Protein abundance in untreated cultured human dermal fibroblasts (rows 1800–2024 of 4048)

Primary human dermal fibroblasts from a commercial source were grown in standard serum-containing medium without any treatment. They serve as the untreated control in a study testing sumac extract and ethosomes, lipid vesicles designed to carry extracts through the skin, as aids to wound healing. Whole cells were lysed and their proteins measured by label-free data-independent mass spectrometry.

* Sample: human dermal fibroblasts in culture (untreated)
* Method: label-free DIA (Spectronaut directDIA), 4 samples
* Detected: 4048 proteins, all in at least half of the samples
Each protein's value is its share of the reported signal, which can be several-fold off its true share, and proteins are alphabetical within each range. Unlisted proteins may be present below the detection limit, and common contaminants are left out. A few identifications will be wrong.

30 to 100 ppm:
Gene	Accession	Protein name
AAMDC	Q9H7C9	Mth938 domain-containing protein
ABI1	Q8IZP0	Abl interactor 1
ACBD6	Q9BR61	Acyl-CoA-binding domain-containing protein 6
ACP2	P11117	Lysosomal acid phosphatase
ACTR10	Q9NZ32	Actin-related protein 10
ADISSP	Q9GZN8	Adipose-secreted signaling protein
ALDH16A1	Q8IZ83	Aldehyde dehydrogenase family 16 member A1
ALDH18A1	P54886	Delta-1-pyrroline-5-carboxylate synthase
AP3D1	O14617	AP-3 complex subunit delta-1
ARAP1	Q96P48	Arf-GAP with Rho-GAP domain, ANK repeat and PH domain-containing protein 1
ARHGEF17	Q96PE2	Rho guanine nucleotide exchange factor 17
ATP5MG	O75964	ATP synthase F(0) complex subunit g, mitochondrial
BCL2L2	Q92843	Bcl-2-like protein 2
BPNT2	Q9NX62	Golgi-resident adenosine 3',5'-bisphosphate 3'-phosphatase
BRD4	O60885	Bromodomain-containing protein 4
BZW1	Q7L1Q6	eIF5-mimic protein 2
C3	P01024	Complement C3
CBFB	Q13951	Core-binding factor subunit beta
CCDC22	O60826	Coiled-coil domain-containing protein 22
CCN1	O00622	CCN family member 1
CD81	P60033	CD81 antigen
CDC42BPB	Q9Y5S2	Serine/threonine-protein kinase MRCK beta
CEBPB	P17676	CCAAT/enhancer-binding protein beta
CHD4	A0A0C4DGG9	Chromodomain-helicase-DNA-binding protein 4
CHLSN	Q9BRJ6	Protein cholesin
CHMP2B	Q9UQN3	Charged multivesicular body protein 2b
CHMP6	Q96FZ7	Charged multivesicular body protein 6
CNP	P09543	2',3'-cyclic-nucleotide 3'-phosphodiesterase
COA3	Q9Y2R0	Cytochrome c oxidase assembly factor 3 homolog, mitochondrial
COL5A2	P05997	Collagen alpha-2(V) chain
COMT	P21964	Catechol O-methyltransferase
COPS3	Q9UNS2	COP9 signalosome complex subunit 3
COPZ2	Q9P299	Coatomer subunit zeta-2
CORO7	P57737	Coronin-7
CRABP2	P29373	Cellular retinoic acid-binding protein 2
CSTF3	Q12996	Cleavage stimulation factor subunit 3
CWC15	Q9P013	Spliceosome-associated protein CWC15 homolog
CYCS	P99999	Cytochrome c
CYFIP1	Q7L576	Cytoplasmic FMR1-interacting protein 1
DAD1	P61803	Dolichyl-diphosphooligosaccharide--protein glycosyltransferase subunit DAD1
DARS1	P14868	Aspartate--tRNA ligase, cytoplasmic
DDA1	Q9BW61	DET1- and DDB1-associated protein 1
DDB1	Q16531	DNA damage-binding protein 1
DDX19A	Q9NUU7	ATP-dependent RNA helicase DDX19A
DDX46	Q7L014	Probable ATP-dependent RNA helicase DDX46
DKC1	O60832	H/ACA ribonucleoprotein complex subunit DKC1
DNAJA1	P31689	DnaJ homolog subfamily A member 1
DNAJB4	Q9UDY4	DnaJ homolog subfamily B member 4
DNPH1	O43598	5-hydroxymethyl-dUMP N-hydrolase
DPF2	Q92785	Zinc finger protein ubi-d4
DRG1	Q9Y295	Developmentally-regulated GTP-binding protein 1
DTD1	Q8TEA8	D-aminoacyl-tRNA deacylase 1
EI24	O14681	Etoposide-induced protein 2.4 homolog
EMC10	Q5UCC4	ER membrane protein complex subunit 10
EMC2	Q15006	ER membrane protein complex subunit 2
EMC3	Q9P0I2	ER membrane protein complex subunit 3
EPHX1	P07099	Epoxide hydrolase 1
F5H5P2	F5H5P2	2-oxoisovalerate dehydrogenase subunit alpha
FAHD2A	Q96GK7	Oxaloacetate tautomerase FAHD2A, mitochondrial
FDPS	P14324	Farnesyl pyrophosphate synthase
FKBP15	Q5T1M5	FK506-binding protein 15
FKBP4	Q02790	Peptidyl-prolyl cis-trans isomerase FKBP4
FLYWCH2	Q96CP2	FLYWCH family member 2
FNDC3A	Q9Y2H6	Fibronectin type-III domain-containing protein 3A
FOXK1	P85037	Forkhead box protein K1
FTO	Q9C0B1	Alpha-ketoglutarate-dependent dioxygenase FTO
FXR1	A0A8V8TMQ1	RNA-binding protein FXR1
GAPVD1	Q14C86	GTPase-activating protein and VPS9 domain-containing protein 1
GDI1	P31150	Rab GDP dissociation inhibitor alpha
GFPT1	Q06210	Glutamine--fructose-6-phosphate aminotransferase [isomerizing] 1
GGCT	O75223	Gamma-glutamylcyclotransferase
GNA11	P29992	Guanine nucleotide-binding protein subunit alpha-11
GNAI3	P08754	Guanine nucleotide-binding protein G(i) subunit alpha-3
GNAQ	P50148	Guanine nucleotide-binding protein G(q) subunit alpha
GOLM2	Q6P4E1	Protein GOLM2
GPALPP1	Q8IXQ4	GPALPP motifs-containing protein 1
GPATCH11	Q8N954	G patch domain-containing protein 11
GTPBP4	Q9BZE4	GTP-binding protein 4
GUSB	P08236	Beta-glucuronidase
HAGH	Q16775	Hydroxyacylglutathione hydrolase, mitochondrial
HEBP1	Q9NRV9	Heme-binding protein 1
HEBP2	Q9Y5Z4	Heme-binding protein 2
HMGN3	Q15651	High mobility group nucleosome-binding domain-containing protein 3
HOMER3	Q9NSC5	Homer protein homolog 3
IARS1	P41252	Isoleucine--tRNA ligase, cytoplasmic
IDH2	P48735	Isocitrate dehydrogenase [NADP], mitochondrial
ILF2	Q12905	Interleukin enhancer-binding factor 2
ILVBL	A1L0T0	2-hydroxyacyl-CoA lyase 2
JUN	P05412	Transcription factor Jun
JUND	P17535	Transcription factor JunD
KPNA6	O60684	Importin subunit alpha-7
LAMP2	P13473	Lysosome-associated membrane glycoprotein 2
LARS1	Q9P2J5	Leucine--tRNA ligase, cytoplasmic
LEMD2	Q8NC56	LEM domain-containing protein 2
LIAT1	Q6ZQX7	Protein LIAT1
LONP1	P36776	Lon protease homolog, mitochondrial
LSM12	Q3MHD2	Protein LSM12
LSM4	Q9Y4Z0	U6 snRNA-associated Sm-like protein LSm4
LUC7L3	O95232	Luc7-like protein 3
MAGED2	Q9UNF1	Melanoma-associated antigen D2
MARS1	P56192	Methionine--tRNA ligase, cytoplasmic
MED15	Q96RN5	Mediator of RNA polymerase II transcription subunit 15
MEPCE	Q7L2J0	7SK snRNA methylphosphate capping enzyme
MGST3	O14880	Glutathione S-transferase 3, mitochondrial
MIEN1	Q9BRT3	Migration and invasion enhancer 1
MIX23	Q4VC31	Protein MIX23
MOB1B/MOB1A	Q7L9L4	MOB kinase activator 1B
MRE11	P49959	Double-strand break repair protein MRE11
MRPS28	Q9Y2Q9	Small ribosomal subunit protein bS1m
MTSS2	Q765P7	Protein MTSS 2
MX1	P20591	Interferon-induced GTP-binding protein Mx1
MYO1D	O94832	Unconventional myosin-Id
NDUFAF4	Q9P032	NADH dehydrogenase [ubiquinone] 1 alpha subcomplex assembly factor 4
NDUFB6	O95139	NADH dehydrogenase [ubiquinone] 1 beta subcomplex subunit 6
NECAP2	Q9NVZ3	Adaptin ear-binding coat-associated protein 2
NECTIN3	Q9NQS3	Nectin-3
NFIC	P08651	Nuclear factor 1 C-type
NFKB2	Q00653	Nuclear factor NF-kappa-B p100 subunit
NHERF2	Q15599	Na(+)/H(+) exchange regulatory cofactor NHE-RF2
NOMO1	Q15155	BOS complex subunit NOMO1
NOP16	Q9Y3C1	Nucleolar protein 16
NOTCH2	Q04721	Neurogenic locus notch homolog protein 2
NQO2	P16083	Ribosyldihydronicotinamide dehydrogenase [quinone]
NTAN1	Q96AB6	Protein N-terminal asparagine amidohydrolase
NUBP1	P53384	Cytosolic Fe-S cluster assembly factor NUBP1
NUP35	Q8NFH5	Nucleoporin NUP35
NUP98	P52948	Nuclear pore complex protein Nup98-Nup96
NXN	Q6DKJ4	Nucleoredoxin
OGA	O60502	Protein O-GlcNAcase
OS9	Q13438	Protein OS-9
OSBPL3	Q9H4L5	Oxysterol-binding protein-related protein 3
OTUB1	Q96FW1	Ubiquitin thioesterase OTUB1
PCYT2	Q99447	Ethanolamine-phosphate cytidylyltransferase
PDCD1LG2	Q9BQ51	Programmed cell death 1 ligand 2
PEAK1	Q9H792	Inactive tyrosine-protein kinase PEAK1
PEX19	P40855	Peroxisomal biogenesis factor 19
PIN1	Q13526	Peptidyl-prolyl cis-trans isomerase NIMA-interacting 1
PITPNB	P48739	Phosphatidylinositol transfer protein beta isoform
PLOD2	O00469	Procollagen-lysine,2-oxoglutarate 5-dioxygenase 2
POTEF	A5A3E0	POTE ankyrin domain family member F
PPFIA1	Q13136	Liprin-alpha-1
PPP1CB	P62140	Serine/threonine-protein phosphatase PP1-beta catalytic subunit
PPP4C	P60510	Serine/threonine-protein phosphatase 4 catalytic subunit
PPP5C	P53041	Serine/threonine-protein phosphatase 5
PRPF3	O43395	U4/U6 small nuclear ribonucleoprotein Prp3
PSMA4	P25789	Proteasome subunit alpha type-4
PSMB4	P28070	Proteasome subunit beta type-4
PSMD8	P48556	26S proteasome non-ATPase regulatory subunit 8
PTP4A2	Q12974	Protein tyrosine phosphatase type IVA 2
PTPA	Q15257	Serine/threonine-protein phosphatase 2A activator
RAB18	Q9NP72	Ras-related protein Rab-18
RAB3GAP2	Q9H2M9	Rab3 GTPase-activating protein non-catalytic subunit
RAB8B	Q92930	Ras-related protein Rab-8B
RABEP1	Q15276	Rab GTPase-binding effector protein 1
RAP1A	P62834	Ras-related protein Rap-1A
RAPH1	Q70E73	Ras-associated and pleckstrin homology domains-containing protein 1
RBM25	P49756	RNA-binding protein 25
RBPMS	Q93062	RNA-binding protein with multiple splicing
REPS1	Q96D71	RalBP1-associated Eps domain-containing protein 1
RHEB	Q15382	GTP-binding protein Rheb
RMDN1	Q96DB5	Regulator of microtubule dynamics protein 1
RNF213	Q63HN8	E3 ubiquitin-protein ligase RNF213
RPAP3	Q9H6T3	RNA polymerase II-associated protein 3
RPL18A	Q02543	Large ribosomal subunit protein eL20
RTF1	Q92541	RNA polymerase-associated protein RTF1 homolog
RTN3	O95197	Reticulon-3
RWDD1	Q9H446	RWD domain-containing protein 1
SASH1	O94885	SAM and SH3 domain-containing protein 1
SCAMP2	O15127	Secretory carrier-associated membrane protein 2
SCHIP1	C9J366	Schwannomin interacting protein 1
SELENOM	Q8WWX9	Selenoprotein M
SEPHS1	P49903	Selenide, water dikinase 1
SERPINB8	P50452	Serpin B8
SF3B3	Q15393	Splicing factor 3B subunit 3
SFXN1	Q9H9B4	Sideroflexin-1
SIPA1L3	O60292	Signal-induced proliferation-associated 1-like protein 3
SLC25A11	Q02978	Mitochondrial 2-oxoglutarate/malate carrier protein
SLC25A24	Q6NUK1	Mitochondrial adenyl nucleotide antiporter SLC25A24
SLTM	Q9NWH9	SAFB-like transcription modulator
SLU7	O95391	Pre-mRNA-splicing factor SLU7
SMAD2	Q15796	Mothers against decapentaplegic homolog 2
SMAP2	Q8WU79	Stromal membrane-associated protein 2
SMARCE1	Q969G3	SWI/SNF-related matrix-associated actin-dependent regulator of chromatin subfamily E member 1
SMN1	Q16637	Survival motor neuron protein
SNRPB/SNRPN	P14678	Small nuclear ribonucleoprotein-associated proteins B and B'
SNX17	Q15036	Sorting nexin-17
SPNS1	Q9H2V7	Protein spinster homolog 1
SPR	P35270	Sepiapterin reductase
STK3	Q13188	Serine/threonine-protein kinase 3
SUMO3	P55854	Small ubiquitin-related modifier 3
SYNC	Q9H7C4	Syncoilin
THTPA	Q9BU02	Thiamine-triphosphatase
THYN1	Q9P016	Thymocyte nuclear protein 1
TJP2	Q9UDY2	Tight junction protein 2
TMBIM6	F8VR05	Transmembrane BAX inhibitor motif containing 6
TMED8	Q6PL24	Protein TMED8
TMEM43	Q9BTV4	Transmembrane protein 43
TMTC3	Q6ZXV5	Protein O-mannosyl-transferase TMTC3
TOMM22	Q9NS69	Mitochondrial import receptor subunit TOM22 homolog
TOMM40	O96008	Mitochondrial import receptor subunit TOM40 homolog
TRAP1	Q12931	Heat shock protein 75 kDa, mitochondrial
TRIP11	Q15643	Thyroid receptor-interacting protein 11
TRIP4	Q15650	Activating signal cointegrator 1
TRPV2	Q9Y5S1	Transient receptor potential cation channel subfamily V member 2
TSG101	Q99816	Tumor susceptibility gene 101 protein
TTC28	Q96AY4	Tetratricopeptide repeat protein 28
TTLL12	Q14166	Tubulin--tyrosine ligase-like protein 12
UBAP2	Q5T6F2	Ubiquitin-associated protein 2
UBE2D2	P62837	Ubiquitin-conjugating enzyme E2 D2
UBLCP1	Q8WVY7	Ubiquitin-like domain-containing CTD phosphatase 1
UBQLN2	Q9UHD9	Ubiquilin-2
UNC45A	Q9H3U1	Protein unc-45 homolog A
UROD	P06132	Uroporphyrinogen decarboxylase
USE1	Q9NZ43	Vesicle transport protein USE1
USP39	Q53GS9	Ubiquitin carboxyl-terminal hydrolase 39
VPS18	Q9P253	Vacuolar protein sorting-associated protein 18 homolog
VPS28	Q9UK41	Vacuolar protein sorting-associated protein 28 homolog
VPS29	Q9UBQ0	Vacuolar protein sorting-associated protein 29
VPS37A	Q8NEZ2	Vacuolar protein sorting-associated protein 37A
WDR11	Q9BZH6	WD repeat-containing protein 11
WFS1	O76024	Wolframin
XPO1	O14980	Exportin-1
ZC3H11A	O75152	Zinc finger CCCH domain-containing protein 11A
ZC3H4	Q9UPT8	Zinc finger CCCH domain-containing protein 4
ZMAT2	Q96NC0	Zinc finger matrin-type protein 2